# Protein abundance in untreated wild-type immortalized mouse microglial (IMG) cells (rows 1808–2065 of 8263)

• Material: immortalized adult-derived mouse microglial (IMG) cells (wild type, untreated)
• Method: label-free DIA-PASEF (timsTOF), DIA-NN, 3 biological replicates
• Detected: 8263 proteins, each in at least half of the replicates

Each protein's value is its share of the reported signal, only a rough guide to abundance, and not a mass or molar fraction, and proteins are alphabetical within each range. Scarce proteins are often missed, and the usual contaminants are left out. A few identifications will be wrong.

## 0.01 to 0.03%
• Abcc1 – Multidrug resistance-associated protein 1
• Abr – Active breakpoint cluster region-related protein
• Acaca – Acetyl-CoA carboxylase 1
• Acat2 – Acetyl-CoA acetyltransferase, cytosolic
• Aco1 – Cytoplasmic aconitate hydratase
• Acsl1 – Long-chain-fatty-acid--CoA ligase 1
• Adcy7 – Adenylate cyclase type 7
• Adgre5 – Adhesion G protein-coupled receptor E5
• Adprh – ADP-ribosylhydrolase ARH1
• Agk – Acylglycerol kinase, mitochondrial
• Aim2 – Interferon-inducible protein AIM2
• Akr7a2 – Aflatoxin B1 aldehyde reductase member 2
• Aldh16a1 – Aldehyde dehydrogenase family 16 member A1
• Apoo – MICOS complex subunit Mic26
• Asrgl1 – Isoaspartyl peptidase/L-asparaginase
• Atp6ap2 – Renin receptor
• Bag6 – Large proline-rich protein BAG6
• Bdh1 – D-beta-hydroxybutyrate dehydrogenase, mitochondrial
• Bin2 – Bridging integrator 2
• Bms1 – BMS1 homolog, ribosome assembly protein (Yeast)
• Brox – BRO1 domain-containing protein BROX
• Ccar2 – Cell cycle and apoptosis regulator protein 2
• Cd28 – T-cell-specific surface glycoprotein CD28
• Cd86 – T-lymphocyte activation antigen CD86
• Chchd3 – MICOS complex subunit Mic19
• Clpx – ATP-dependent clpX-like chaperone, mitochondrial
• Clta – Clathrin light chain A
• Cmtr1 – Cap-specific mRNA (nucleoside-2'-O-)-methyltransferase 1
• Cnot1 – CCR4-NOT transcription complex subunit 1
• Commd6 – COMM domain-containing protein 6
• Csnk1a1 – Casein kinase I isoform alpha
• Cul3 – Cullin-3
• Dap3 – Small ribosomal subunit protein mS29
• Ddx47 – Probable ATP-dependent RNA helicase DDX47
• Dennd2a – DENN domain-containing protein 2A
• Dnajc7 – DnaJ homolog subfamily C member 7
• Eif2ak2 – Interferon-induced, double-stranded RNA-activated protein kinase
• Emc8 – ER membrane protein complex subunit 8
• Ero1a – ERO1-like protein alpha
• Exosc7 – Exosome complex exonuclease RRP42
• Exosc8 – Exosome complex component RRP43
• Fam136a – Protein FAM136A
• Gar1 – H/ACA ribonucleoprotein complex subunit 1
• Gk – Glycerol kinase
• Gmds – GDP-mannose 4,6 dehydratase
• Gmppb – Mannose-1-phosphate guanylyltransferase catalytic subunit beta
• Gtf2a1 – Transcription initiation factor IIA subunit 1
• Gtf2b – Transcription initiation factor IIB
• Hells – Lymphocyte-specific helicase
• Herc1 – HECT and RLD domain-containing E3 ubiquitin protein ligase family member 1
• Ifrd2 – Interferon-related developmental regulator 2
• Imp4 – U3 small nucleolar ribonucleoprotein protein IMP4
• Itpr3 – Inositol 1,4,5-trisphosphate-gated calcium channel ITPR3
• Kif23 – Kinesin-like protein KIF23
• Knl1 – Outer kinetochore KNL1 complex subunit KNL1
• Kpna4 – Importin subunit alpha-3
• Lig3 – DNA ligase 3
• Limd2 – LIM domain-containing protein 2
• Lpl – Lipoprotein lipase
• Lrrc47 – Leucine-rich repeat-containing protein 47
• Lsm4 – U6 snRNA-associated Sm-like protein LSm4
• Manba – Beta-mannosidase
• Mcmbp – Mini-chromosome maintenance complex-binding protein
• Mgst3 – Glutathione S-transferase 3, mitochondrial
• Mndal – Myeloid cell nuclear differentiation antigen-like protein
• Mrpl37 – Large ribosomal subunit protein mL37
• Mrpl39 – Large ribosomal subunit protein mL39
• Mrpl9 – Large ribosomal subunit protein bL9m
• Myadm – Myeloid-associated differentiation marker
• Naa35 – N-alpha-acetyltransferase 35, NatC auxiliary subunit
• Nav3 – Neuron navigator 3
• Nbn – Nibrin
• Ncapd2 – Condensin complex subunit 1
• Ndufa12 – NADH dehydrogenase [ubiquinone] 1 alpha subcomplex subunit 12
• Nipsnap3b – Protein NipSnap homolog 3B
• Nln – Neurolysin, mitochondrial
• Nme7 – Nucleoside diphosphate kinase homolog 7
• Nnt – NAD(P) transhydrogenase, mitochondrial
• Nob1 – RNA-binding protein NOB1
• Nop53 – Ribosome biogenesis protein NOP53
• Nploc4 – Nuclear protein localization protein 4 homolog
• Nqo2 – Ribosyldihydronicotinamide dehydrogenase [quinone]
• Nudt21 – Cleavage and polyadenylation specificity factor subunit 5
• Nup133 – Nuclear pore complex protein Nup133
• Nup210 – Nuclear pore membrane glycoprotein 210
• Oxa1l – Mitochondrial inner membrane protein OXA1L
• P4ha1 – Prolyl 4-hydroxylase subunit alpha-1
• Parn – Poly(A)-specific ribonuclease PARN
• Patl1 – Protein PAT1 homolog 1
• Pik3c3 – Phosphatidylinositol 3-kinase catalytic subunit type 3
• Plekho2 – Pleckstrin homology domain-containing family O member 2
• Plk1 – Serine/threonine-protein kinase PLK1
• Polr2b – DNA-directed RNA polymerase II subunit RPB2
• Ppa2 – Inorganic pyrophosphatase 2, mitochondrial
• Ppig – Peptidyl-prolyl cis-trans isomerase G
• Ppp6r3 – Serine/threonine-protein phosphatase 6 regulatory subunit 3
• Preb – Guanine nucleotide-exchange factor SEC12
• Prkch – Protein kinase C eta type
• Psmb10 – Proteasome subunit beta type-10
• Psme2 – Proteasome activator complex subunit 2
• Rab5if – GEL complex subunit OPTI
• Rap2c – Ras-related protein Rap-2c
• Rbm15 – RNA-binding protein 15
• Rbm22 – Pre-mRNA-splicing factor RBM22
• Rbm28 – RNA-binding protein 28
• Rbm7 – RNA-binding protein 7
• Rcbtb1 – RCC1 and BTB domain-containing protein 1
• Rfc2 – Replication factor C subunit 2
• Rfc3 – Replication factor C subunit 3
• Rrp1 – Ribosomal RNA processing protein 1 homolog A
• Sf3b4 – Splicing factor 3B subunit 4
• Sh3pxd2b – SH3 and PX domain-containing protein 2B
• Slc7a1 – High affinity cationic amino acid transporter 1
• Sptlc2 – Serine palmitoyltransferase 2
• Sqor – Sulfide:quinone oxidoreductase, mitochondrial
• Srsf10 – Serine/arginine-rich splicing factor 10
• Ssu72 – RNA polymerase II subunit A C-terminal domain phosphatase SSU72
• Stag2 – Cohesin subunit SA-2
• Stxbp2 – Syntaxin-binding protein 2
• Surf6 – Surfeit locus protein 6
• Tars2 – Threonine--tRNA ligase, mitochondrial
• Tigar – Fructose-2,6-bisphosphatase TIGAR
• Tmx2 – Thioredoxin-related transmembrane protein 2
• Top2b – DNA topoisomerase 2-beta
• Tor1aip1 – Torsin-1A-interacting protein 1
• Ttll12 – Tubulin--tyrosine ligase-like protein 12
• Tubb4a – Tubulin beta-4A chain
• Ubfd1 – Ubiquitin domain-containing protein UBFD1
• Ubl5 – Ubiquitin-like protein 5
• Ubqln2 – Ubiquilin-2
• Ubtf – Nucleolar transcription factor 1
• Unc93b1 – Protein unc-93 homolog B1
• Usp15 – Ubiquitin carboxyl-terminal hydrolase 15
• Utp15 – U3 small nucleolar RNA-associated protein 15 homolog
• Wasf2 – Actin-binding protein WASF2
• Wdr11 – WD repeat-containing protein 11
• Wdr75 – WD repeat-containing protein 75
• Zbtb8os – Protein archease
• Zmat2 – Zinc finger matrin-type protein 2

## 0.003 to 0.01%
• 1700037H04Rik – RIKEN cDNA 1700037H04 gene
• Aaas – Aladin
• Aamp – Angio-associated migratory protein
• Aatf – Protein AATF
• Acad9 – Complex I assembly factor ACAD9, mitochondrial
• Adam10 – Disintegrin and metalloproteinase domain-containing protein 10
• Agfg1 – Arf-GAP domain and FG repeat-containing protein 1
• Aip – AH receptor-interacting protein
• Akr1b10 – Aldo-keto reductase family 1, member B10 (aldose reductase)
• Ankfy1 – Rabankyrin-5
• Ap3d1 – AP-3 complex subunit delta-1
• Arl2 – ADP-ribosylation factor-like protein 2
• Arrb2 – Beta-arrestin-2
• Atp13a1 – Endoplasmic reticulum transmembrane helix translocase
• Bag2 – BAG family molecular chaperone regulator 2
• Brap – BRCA1-associated protein
• Capns1 – Calpain small subunit 1
• Carm1 – Histone-arginine methyltransferase CARM1
• Cc2d1a – Coiled-coil and C2 domain-containing protein 1A
• Cd2ap – CD2-associated protein
• Cdv3 – Protein CDV3
• Chchd4 – Mitochondrial intermembrane space import and assembly protein 40
• Cherp – Calcium homeostasis endoplasmic reticulum protein
• Cisd1 – CDGSH iron-sulfur domain-containing protein 1
• Copz1 – Coatomer subunit zeta-1
• Cpped1 – Serine/threonine-protein phosphatase CPPED1
• Cpsf2 – Cleavage and polyadenylation specificity factor subunit 2
• Cpsf4 – Cleavage and polyadenylation specificity factor subunit 4
• Cyp20a1 – Cytochrome P450 20A1
• Ddx42 – ATP-dependent RNA helicase DDX42
• Dnm3 – Dynamin-3
• Dpp7 – Dipeptidyl peptidase 2
• Ehd1 – EH domain-containing protein 1
• Eif2s3y – Eukaryotic translation initiation factor 2 subunit 3, Y-linked
• Exosc5 – Exosome complex component RRP46
• Gatad2a – Transcriptional repressor p66 alpha
• Gnaq – Guanine nucleotide-binding protein G(q) subunit alpha
• Gphn – Gephyrin
• Grpel1 – GrpE protein homolog 1, mitochondrial
• H2-K1 – H-2 class I histocompatibility antigen, K-B alpha chain
• Hccs – Holocytochrome c-type synthase
• Hmgb3 – High mobility group protein B3
• Hpf1 – Histone PARylation factor 1
• Hs1bp3 – HCLS1-binding protein 3
• Igf2bp3 – Insulin-like growth factor 2 mRNA-binding protein 3
• Imp3 – U3 small nucleolar ribonucleoprotein protein IMP3
• Impdh1 – Inosine-5'-monophosphate dehydrogenase 1
• Ipo9 – Importin-9
• Kgd4 – Alpha-ketoglutarate dehydrogenase component 4
• Kpna1 – Importin subunit alpha-5
• L3mbtl2 – Lethal(3)malignant brain tumor-like protein 2
• Lrrc9 – Leucine-rich repeat-containing protein 9
• Max – Protein max
• Mdn1 – Midasin
• Me1 – NADP-dependent malic enzyme
• Med24 – Mediator of RNA polymerase II transcription subunit 24
• Metap1 – Methionine aminopeptidase 1
• Mrpl1 – Large ribosomal subunit protein uL1m
• Mrpl3 – Large ribosomal subunit protein uL3m
• Myo5a – Unconventional myosin-Va
• N4bp2 – NEDD4-binding protein 2
• Napa – Alpha-soluble NSF attachment protein
• Nol10 – Nucleolar protein 10
• Nol7 – U3 small nucleolar RNA-associated protein NOL7
• Nop10 – H/ACA ribonucleoprotein complex subunit 3
• Nopchap1 – NOP protein chaperone 1
• Nt5c2 – Cytosolic purine 5'-nucleotidase
• Opa1 – Dynamin-like GTPase OPA1, mitochondrial
• Pcca – Propionyl-CoA carboxylase alpha chain, mitochondrial
• Plod3 – Multifunctional procollagen lysine hydroxylase and glycosyltransferase LH3
• Pnn – Pinin
• Pogz – Pogo transposable element with ZNF domain
• Poldip2 – Polymerase delta-interacting protein 2
• Polr2h – DNA-directed RNA polymerases I, II, and III subunit RPABC3
• Ppp3cb – Serine/threonine-protein phosphatase 2B catalytic subunit beta isoform
• Prkdc – DNA-dependent protein kinase catalytic subunit
• Prpsap2 – Phosphoribosyl pyrophosphate synthase-associated protein 2
• Psme4 – Proteasome activator complex subunit 4
• Ptcd3 – Small ribosomal subunit protein mS39
• Pura – Transcriptional activator protein Pur-alpha
• Q149G0 – UPF0561 protein C2orf68 homolog
• Rab3il1 – Guanine nucleotide exchange factor for Rab-3A
• Rab5a – Ras-related protein Rab-5A
• Rabgap1 – Rab GTPase-activating protein 1
• Rbm6 – RNA-binding motif protein 6
• Rbms1 – RNA-binding motif, single-stranded-interacting protein 1
• Rbpj – Recombining binding protein suppressor of hairless
• Rfc4 – Replication factor C subunit 4
• Rpf1 – Ribosome production factor 1
• Rpl7l1 – Large ribosomal subunit protein uL30-like 1
• Rpp30 – Ribonuclease P protein subunit p30
• Rufy1 – RUN and FYVE domain-containing protein 1
• Slc25a22 – Mitochondrial glutamate carrier 1
• Slc39a8 – Metal cation symporter ZIP8
• Sltm – SAFB-like transcription modulator
• Smap – Small acidic protein
• Smc4 – Structural maintenance of chromosomes protein 4
• Smpd4 – Sphingomyelin phosphodiesterase 4
• Snx7 – Sorting nexin-7
• Sqstm1 – Sequestosome-1
• Srp68 – Signal recognition particle subunit SRP68
• Stub1 – E3 ubiquitin-protein ligase CHIP
• Tbl1x – F-box-like/WD repeat-containing protein TBL1X
• Timm13 – Mitochondrial import inner membrane translocase subunit Tim13
• Tnpo3 – Transportin-3
• Tomm22 – Mitochondrial import receptor subunit TOM22 homolog
• Txnip – Thioredoxin-interacting protein
• Uba6 – Ubiquitin-like modifier-activating enzyme 6
• Ube2d1 – Ubiquitin-conjugating enzyme E2 D1
• Ubxn4 – UBX domain-containing protein 4
• Usp10 – Ubiquitin carboxyl-terminal hydrolase 10
• Usp38 – Ubiquitin carboxyl-terminal hydrolase 38
• Vamp8 – Vesicle-associated membrane protein 8
• Vps13c – Intermembrane lipid transfer protein VPS13C
• Vps35l – VPS35 endosomal protein-sorting factor-like
• Wdr74 – WD repeat-containing protein 74
• Zer1 – Protein zer-1 homolog
• Zranb2 – Zinc finger Ran-binding domain-containing protein 2
• Zranb3 – DNA annealing helicase and endonuclease ZRANB3